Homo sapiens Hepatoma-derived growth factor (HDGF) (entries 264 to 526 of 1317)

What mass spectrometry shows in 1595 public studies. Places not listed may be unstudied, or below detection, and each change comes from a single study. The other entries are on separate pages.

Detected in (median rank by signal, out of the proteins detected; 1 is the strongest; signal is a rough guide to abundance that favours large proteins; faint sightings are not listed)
  GAMG cells — no. 440 of 6600 (1 study)
  LOUCY cells — no. 330 of 3600 (1 study)
  U2OS cells — no. 380 of 4800 (20 studies, middle half 290 to 540)
  A549 cells (Homo sapiens with Influenza A virus) — no. 460 of 7100 (4 studies, 240 to 570)
  SNU-C5 cells — no. 490 of 8000 (1 study)
  H1688 cells — no. 260 of 2200 (1 study)
  Kasumi-1 cells — no. 370 of 4500 (3 studies, 72 to 840)
  HPDE cells — no. 280 of 2500 (1 study)
  uterine fluid — no. 270 of 2400 (1 study)
  SQ20B cells — no. 320 of 3200 (1 study)
  NIH:OVCAR-3 cells — no. 400 of 4900 (1 study)
  A549-hACE2 cells — no. 460 of 6700 (1 study)
  tumor pericytes — no. 420 of 5600 (1 study)
  SK-HEP-1 cells — no. 340 of 3600 (1 study)
  mesangial cells — no. 470 of 6800 (1 study)
  CD34+ bone marrow cells — no. 360 of 4100 (1 study)
  intermediate monocytes — no. 360 of 4100 (1 study)
  pericytes — no. 460 of 6500 (1 study)
  bronchial epithelial cells (Homo sapiens with Severe acute respiratory syndrome coronavirus 2) — no. 420 of 5400 (1 study)
  articular chondrocytes — no. 360 of 4000 (2 studies, 320 to 400)
  SW480 cells — no. 460 of 6500 (9 studies, middle half 390 to 510)
  A549-hACE2 cells (Homo sapiens with Severe acute respiratory syndrome coronavirus 2) — no. 470 of 6700 (1 study)
  CD34+ hematopoietic stem/progenitor cells — no. 480 of 7000 (1 study)
  THP-1 cells (Homo sapiens with Semliki Forest virus) — no. 400 of 4900 (1 study)
  CD8+ T cells — no. 280 of 2400 (4 studies, 240 to 960)
  RPTEC/TERT1 cells — no. 330 of 3300 (2 studies, 280 to 380)
  KM12 cells — no. 430 of 5500 (2 studies, 170 to 680)
  HFFF-TERT fibroblasts — no. 480 of 6900 (2 studies, 430 to 530)
  H1975 cells — no. 320 of 3000 (1 study)
  BT-474 cells — no. 440 of 5800 (4 studies, 260 to 1200)
  hCMEC/D3 cells — no. 430 of 5500 (2 studies, 250 to 610)
  iPSC-derived midbrain dopaminergic neurons — no. 480 of 6800 (2 studies, 380 to 570)
  choroid plexus organoids — no. 460 of 6300 (1 study)
  ES-2 cells — no. 400 of 4800 (1 study)
  nasal epithelium ALI culture (Homo sapiens with Severe acute respiratory syndrome coronavirus 2) — no. 380 of 4300 (1 study)
  MEL202 R625G-DEG cells — no. 520 of 7900 (1 study)
  SET-2 cells — no. 450 of 5900 (1 study)
  cardiac organoids — no. 420 of 5200 (2 studies, 400 to 440)
  ML-2 cells — no. 440 of 5800 (1 study)
  Huh1 cells — no. 450 of 5900 (2 studies, 320 to 570)
  differentiated SH-SY5Y cells — no. 210 of 1300 (1 study)
  P12-ICHIKAWA cells — no. 340 of 3300 (1 study)
  SW620 cells — no. 420 of 5000 (6 studies, 230 to 830)
  SiHa cells (Homo sapiens with Human papillomavirus type 16) — no. 370 of 3900 (1 study)
  Hep3B2.1-7 cells — no. 480 of 6600 (1 study)
  colon organoids — no. 340 of 3300 (3 studies, 290 to 1200)
  ALL-SIL cells — no. 340 of 3300 (1 study)
  Flp-In 293 cells — no. 520 of 7700 (1 study)
  LNCaP cells — no. 420 of 5000 (8 studies, middle half 290 to 720)
  A431 cells — no. 470 of 6200 (4 studies, 370 to 580)
  HFFF-TERT fibroblasts (Homo sapiens with Vaccinia virus) — no. 500 of 6900 (2 studies, 460 to 540)
  SUIT-2.028 cells — no. 250 of 1700 (1 study)
  MKN cells — no. 280 of 2200 (1 study)
  skin tumor — no. 360 of 3500 (2 studies, 260 to 460)
  CFPAC-1 cells — no. 280 of 2200 (2 studies, 200 to 360)
  MelJuSo cells — no. 430 of 5000 (2 studies, 290 to 560)
  head and neck squamous cell carcinoma tumor — no. 580 of 9200 (1 study)
  urothelial cells — no. 520 of 7500 (1 study)
  HPB-ALL cells — no. 340 of 3200 (1 study)
  IMR-32 cells — no. 340 of 3200 (1 study)
  urothelial cells (Homo sapiens with BK polyomavirus) — no. 530 of 7500 (1 study)
  THP-1 cells — no. 400 of 4200 (18 studies, middle half 290 to 490)
  transplanted colon organoids — no. 420 of 4700 (1 study)
  jejunal enterocytes — no. 480 of 6200 (1 study)
  HPNE cells — no. 430 of 4900 (1 study)
  JeKo-1 cells — no. 460 of 5500 (1 study)
  Jurkat cells — no. 440 of 5000 (20 studies, middle half 330 to 580)
  naive B cells — no. 350 of 3300 (2 studies, 250 to 460)
  MDA-MB-468 cells — no. 460 of 5600 (5 studies, 250 to 930)
  HEK293T cells — no. 440 of 5100 (48 studies, middle half 330 to 570)
  HFFF-TERT fibroblasts (Homo sapiens with Human betaherpesvirus 5) — no. 520 of 7000 (2 studies, 380 to 650)
  SD-1 cells — no. 470 of 5700 (1 study)
  luminal progenitor cells — no. 480 of 5800 (1 study)
  pancreatic tumor — no. 450 of 5100 (4 studies, 180 to 540)
  retinal pigment epithelium — no. 530 of 7100 (1 study)
  RKO cells — no. 430 of 4700 (8 studies, middle half 410 to 580)
  HSB-2 cells — no. 360 of 3300 (1 study)
  OKF6/TERT1 cells — no. 410 of 4100 (1 study)
  mature monocyte-derived dendritic cells (Homo sapiens with human herpesvirus 1) — no. 390 of 3800 (1 study)
  breast cell lines — no. 310 of 2300 (1 study)
  Huh-7 Lunet cells — no. 330 of 2700 (1 study)
  Huh7 cells (Homo sapiens with Poliovirus) — no. 270 of 1800 (1 study)
  liver metastasis — no. 540 of 7000 (1 study)
  monocyte-derived mature dendritic cells (Homo sapiens with Human alphaherpesvirus 2) — no. 400 of 3900 (1 study)
  neural retina — no. 180 of 810 (1 study)
  ABC-1 cells — no. 370 of 3300 (1 study)
  MDA-MB-231 cells — no. 420 of 4100 (39 studies, middle half 280 to 520)
  lung adenocarcinoma cells — no. 490 of 5600 (3 studies, 310 to 680)
  DU145 cells — no. 520 of 6200 (2 studies, 500 to 530)
  SK-N-BE(2) cells — no. 530 of 6600 (2 studies, 290 to 780)
  colon cancer cells — no. 510 of 6100 (1 study)
  bronchial epithelial cells — no. 400 of 3700 (3 studies, 400 to 820)
  SaOS-2 cells — no. 480 of 5400 (2 studies, 240 to 730)
  thyroid — no. 290 of 1900 (3 studies, 230 to 1200)
  Patu-T cells — no. 350 of 2800 (1 study)
  SKOV3-IP1 cells — no. 530 of 6300 (1 study)
  HCC827 cells — no. 450 of 4500 (2 studies, 330 to 560)
  RERF-LC-KJ cells — no. 380 of 3300 (1 study)
  cancer cell lines — no. 560 of 6900 (2 studies, 440 to 680)
  HCA2 fibroblasts — no. 300 of 2000 (1 study)
  lung tumor — no. 460 of 4700 (5 studies, 340 to 790)
  DLD-1 cells — no. 420 of 3800 (9 studies, middle half 380 to 520)
  fibroblasts (Homo sapiens with human cytomegalovirus) — no. 550 of 6600 (1 study)
  HepAD38 cells — no. 450 of 4400 (1 study)
  Ishikawa cells — no. 500 of 5400 (2 studies, 390 to 600)
  iPSC-derived myoblasts — no. 510 of 5700 (1 study)
  SEM cells — no. 610 of 8100 (1 study)
  endothelial colony forming cells — no. 620 of 8300 (1 study)
  KARPAS-45 cells — no. 400 of 3400 (1 study)
  iPSC-derived cardiomyocytes — no. 460 of 4600 (8 studies, middle half 400 to 560)
  monocyte-derived mature dendritic cells — no. 430 of 3900 (1 study)
  synovial membrane — no. 570 of 7000 (1 study)
  PNT1A cells — no. 500 of 5300 (1 study)
  Hs 766T cells — no. 340 of 2400 (2 studies, 310 to 360)
  mature monocyte-derived dendritic cells (Homo sapiens with human herpesvirus 2) — no. 430 of 3800 (1 study)
  HEK293 cells — no. 510 of 5400 (51 studies, middle half 350 to 670)
  CD4+ T cells — no. 500 of 5200 (4 studies, 230 to 2600)
  ileum — no. 410 of 3500 (1 study)
  frontal lobe — no. 380 of 3000 (1 study)
  A431/CCKBR cells — no. 410 of 3500 (1 study)
  amnion — no. 320 of 2100 (1 study)
  lentoid bodies — no. 650 of 8700 (1 study)
  mature monocyte-derived dendritic cells — no. 430 of 3800 (1 study)
  HCT116 cells — no. 500 of 5100 (34 studies, middle half 380 to 590)
  CCRF-CEM cells — no. 420 of 3600 (1 study)
  renal proximal tubular epithelial cells — no. 610 of 7500 (1 study)
  HEK293A cells — no. 460 of 4400 (1 study)
  exocrine pancreas — no. 540 of 5800 (2 studies, 480 to 590)
  monocyte-derived mature dendritic cells (Homo sapiens with Human alphaherpesvirus 1) — no. 440 of 3900 (1 study)
  breast tumor — no. 400 of 3200 (9 studies, middle half 270 to 450)
  hepatocyte spheroids — no. 400 of 3200 (3 studies, 380 to 480)
  bone marrow mesenchymal stromal cells — no. 490 of 4800 (2 studies, 440 to 550)
  iPSC-derived neurons — no. 580 of 6800 (6 studies, 280 to 960)
  N/TERT keratinocytes — no. 480 of 4700 (1 study)
  cervical squamous cell carcinoma cells — no. 570 of 6300 (1 study)
  HK-2 cells — no. 480 of 4600 (2 studies, 430 to 540)
  HBEC3-KT cells — no. 480 of 4600 (1 study)
  1321N1 cells — no. 740 of 11000 (1 study)
  brain endothelial cells — no. 660 of 8500 (1 study)
  A1847 cells — no. 480 of 4400 (1 study)
  SF188 cells — no. 380 of 2800 (1 study)
  olfactory neuroepithelial cells — no. 390 of 2900 (1 study)
  SCC-25 cells — no. 410 of 3300 (1 study)
  organotypic epidermis — no. 590 of 6700 (1 study)
  oral squamous cell carcinoma — no. 490 of 4600 (1 study)
  dental pulp stem cells — no. 480 of 4400 (1 study)
  T cells — no. 440 of 3700 (7 studies, 180 to 760)
  OECM-1 cells — no. 590 of 6700 (1 study)
  THP-1 macrophages (Homo sapiens with Vaccinia virus) — no. 610 of 7200 (1 study)
  induced neurons — no. 550 of 5900 (5 studies, 430 to 1500)
  H4 neuroglioma cells — no. 430 of 3500 (1 study)
  U251 cells — no. 530 of 5400 (3 studies, 470 to 560)
  renal proximal tubular epithelial cells (Homo sapiens with BK polyomavirus) — no. 630 of 7500 (1 study)
  PEO1 cells — no. 580 of 6300 (1 study)
  aortic endothelial cells — no. 570 of 6100 (2 studies, 460 to 680)
  pancreatic islets — no. 500 of 4700 (3 studies, 150 to 500)
  iPSC-derived cardiac cells — no. 610 of 6800 (1 study)
  endometrium — no. 460 of 4000 (1 study)
  HAP1 cells — no. 620 of 7000 (12 studies, middle half 430 to 1100)
  KKU-100 cells — no. 83 of 130 (1 study)
  A549 cells (Homo sapiens with Human adenovirus C serotype 5) — no. 550 of 5600 (1 study)
  OCI-AML2 cells — no. 540 of 5200 (2 studies, 330 to 750)
  MOLT-16 cells — no. 430 of 3400 (1 study)
  SK-MEL-28 cells — no. 620 of 7000 (2 studies, 490 to 760)
  iPSC-derived cardiomyocyte differentiation culture — no. 500 of 4400 (1 study)
  ileal surface epithelium — no. 240 of 1100 (1 study)
  HUVEC — no. 580 of 6000 (7 studies, 360 to 920)
  acute myeloid leukemia cells — no. 490 of 4300 (1 study)
  osteosarcoma cells — no. 640 of 7100 (1 study)
  PC-3 and PC-3M cells — no. 390 of 2600 (1 study)
  bone marrow — no. 470 of 3800 (2 studies, 380 to 550)
  Huh7 cells (Homo sapiens with Zika virus) — no. 320 of 1800 (1 study)
  CaOV3 cells — no. 540 of 5000 (1 study)
  MRC-5 cells (Homo sapiens with Simian adenovirus Y25 with Severe acute respiratory syndrome coronavirus 2) — no. 590 of 5900 (1 study)
  MKL-1 cells (Homo sapiens with Merkel cell polyomavirus) — no. 480 of 3900 (1 study)
  HepG2 cells — no. 580 of 5800 (19 studies, middle half 360 to 810)
  AC16 cells — no. 620 of 6500 (2 studies, 430 to 800)
  colorectal tumor — no. 490 of 4000 (5 studies, 330 to 640)
  UPMD2 cells — no. 430 of 3200 (1 study)
  melanoma — no. 660 of 7300 (3 studies, 400 to 760)
  anterior lens capsule — no. 570 of 5500 (1 study)
  PeTa cells — no. 470 of 3700 (1 study)
  cortical organoids — no. 540 of 4800 (5 studies, 220 to 1300)
  skin organoid epidermis — no. 650 of 7100 (1 study)
  HCT-15 cells — no. 590 of 5900 (2 studies, 210 to 980)
  brown adipocytes — no. 430 of 3100 (1 study)
  bone marrow leukemic blasts — no. 360 of 2200 (1 study)
  MV4-11 cells — no. 620 of 6300 (6 studies, 230 to 1100)
  PC-3 cells — no. 560 of 5200 (9 studies, middle half 430 to 700)
  glioblastoma stem cells — no. 460 of 3400 (1 study)
  oral squamous cell carcinoma tissue — no. 320 of 1700 (1 study)
  KYSE-270 cells — no. 710 of 8300 (1 study)
  451Lu cells — no. 490 of 4000 (1 study)
  UPMM2 cells — no. 430 of 3000 (1 study)
  JJN-3 cells — no. 720 of 8400 (1 study)
  OCI-Ly1 cells — no. 700 of 7900 (1 study)
  HMy2.C1R cells — no. 690 of 7700 (1 study)
  T-REx-293 cells — no. 660 of 7100 (2 studies, 380 to 940)
  SNU-423 cells — no. 640 of 6600 (1 study)
  NCI-H1650 cells — no. 460 of 3300 (1 study)
  cerebellum — no. 480 of 3700 (5 studies, 420 to 950)
  BJ-5ta cells — no. 640 of 6400 (1 study)
  motor cortex — no. 440 of 3000 (1 study)
  BPH1 cells — no. 320 of 1600 (1 study)
  buccal epithelial cells — no. 170 of 440 (1 study)
  prostate — no. 400 of 2500 (3 studies, 220 to 750)
  iPSC-derived podocytes — no. 470 of 3400 (1 study)
  kidney endothelial cells — no. 740 of 8500 (1 study)
  H1299 cells — no. 690 of 7300 (3 studies, 680 to 860)
  umbilical vein endothelial cells — no. 520 of 4100 (6 studies, 280 to 890)
  gingival crevicular fluid — no. 240 of 880 (1 study)
  OV231 cells — no. 690 of 7200 (1 study)
  TIG-3 cells — no. 670 of 6700 (1 study)
  induced regulatory T cells — no. 480 of 3500 (1 study)
  prostate cancer cells — no. 690 of 7100 (3 studies, 240 to 1100)
  lung endothelial cells — no. 760 of 8500 (1 study)
  RD cells — no. 720 of 7700 (2 studies, 400 to 1000)
  blood outgrowth endothelial cells — no. 750 of 8300 (1 study)
  lymphoblastoid cells — no. 500 of 3600 (2 studies, 470 to 520)
  liver endothelial cells — no. 760 of 8400 (1 study)
  Panc-1 cells — no. 620 of 5600 (8 studies, middle half 470 to 760)
  HL-60 cells — no. 560 of 4600 (6 studies, 170 to 1000)
  143B cells — no. 560 of 4500 (1 study)
  dermal lymphatic endothelial cells — no. 570 of 4600 (1 study)
  HFE cells — no. 340 of 1700 (1 study)
  RC-K8 cells — no. 740 of 7800 (1 study)
  MOLM-13 cells — no. 580 of 4800 (4 studies, 470 to 800)
  epidermal keratinocytes — no. 420 of 2600 (2 studies, 390 to 460)
  RCC4 cells — no. 670 of 6300 (1 study)
  thyroid gland — no. 530 of 4000 (3 studies, 390 to 930)
  endometrial organoids — no. 280 of 1100 (1 study)
  jejunal mucosa — no. 680 of 6400 (1 study)
  iPSC-derived microglia — no. 590 of 4800 (4 studies, 160 to 1100)
  limbal epithelial stem cells — no. 550 of 4100 (1 study)
  PEER cells — no. 500 of 3400 (1 study)
  WM-266-4 cells — no. 430 of 2500 (1 study)
  kidney cortex — no. 480 of 3100 (3 studies, 460 to 1100)
  fibroblasts (Homo sapiens with Murine respirovirus) — no. 740 of 7300 (1 study)
  mesenchymal stem cells — no. 680 of 6300 (3 studies, 610 to 950)
  skin fibroblasts — no. 540 of 3900 (10 studies, middle half 440 to 690)
  293T cells — no. 630 of 5400 (2 studies, 470 to 800)
  adipose tissue mast cells — no. 470 of 3000 (1 study)
  WM239A cells — no. 730 of 7200 (1 study)
  stem cell-derived cerebral organoids — no. 650 of 5600 (1 study)
  embryonic stem cells — no. 730 of 7100 (6 studies, 340 to 1200)
  Caki-1 cells — no. 360 of 1700 (2 studies)
  lung — no. 480 of 3100 (11 studies, middle half 380 to 760)
  HEL cells — no. 650 of 5500 (1 study)
  kidney — no. 490 of 3100 (8 studies, middle half 390 to 890)
  gingiva — no. 330 of 1400 (1 study)
  SUIT-2 cells — no. 420 of 2300 (2 studies, 400 to 440)
  bladder cancer cell lines — no. 610 of 4900 (1 study)
  MEG-01 cells — no. 750 of 7300 (2 studies, 520 to 980)
  hepatocytes — no. 520 of 3500 (7 studies, 390 to 1100)
  WPMY-1 cells — no. 490 of 3100 (1 study)
  MOLT-4 cells — no. 660 of 5600 (2 studies, 350 to 970)
  ACH-3P cells — no. 450 of 2600 (1 study)
  olfactory mucosa — no. 510 of 3300 (1 study)
  SK-MEL-239 cells — no. 610 of 4700 (1 study)
  pancreas — no. 530 of 3600 (6 studies, 200 to 790)
  cortical plate — no. 450 of 2600 (1 study)
  colorectal adenoma — no. 640 of 5200 (2 studies, 430 to 860)
  cardiac endothelial cells — no. 820 of 8400 (1 study)